**AP2M1 – AP-2 complex subunit mu in Bos taurus**

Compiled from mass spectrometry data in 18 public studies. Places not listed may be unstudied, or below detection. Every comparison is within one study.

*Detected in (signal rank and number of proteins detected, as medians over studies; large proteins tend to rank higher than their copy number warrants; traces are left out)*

- arcuate nucleus | rank 300 of 4300 (1 study)
- cerebral cortex | rank 170 of 1200 (1 study)
- myoblasts | rank 340 of 4800 (1 study)
- MDBK cells | rank 520 of 3100 (1 study)
- MDBK cells (Bos taurus with Caprine alphaherpesvirus 1) | rank 550 of 3100 (1 study)
- granulosa cells | rank 630 of 4100 (1 study)
- kidney | rank 900 of 5200 (1 study)
- anterior pituitary | rank 770 of 3800 (1 study)
- rumen epithelium | rank 780 of 3000 (1 study)
- submandibular gland | rank 870 of 3100 (1 study)
- endometrial epithelial cells | rank 860 of 1700 (1 study)
- embryo | rank 880 of 1700 (1 study)
- milk somatic cells | rank 840 of 1500 (1 study)
- blastocyst | rank 1000 of 2200 (2 studies, 830 to 1200)
- 4-6 cell embryo | rank 920 of 1600 (1 study)
- testis | rank 1700 of 4400 (1 study)
- 8-12 cell embryo | rank 1100 of 1600 (1 study)
- corpus luteum | rank 1200 of 1700 (1 study)
- cumulus cells | rank 1400 of 2100 (1 study)

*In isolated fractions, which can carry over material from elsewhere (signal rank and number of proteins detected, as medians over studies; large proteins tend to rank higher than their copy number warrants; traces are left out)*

- rod outer segments, membranes | rank 490 of 2900 (1 study)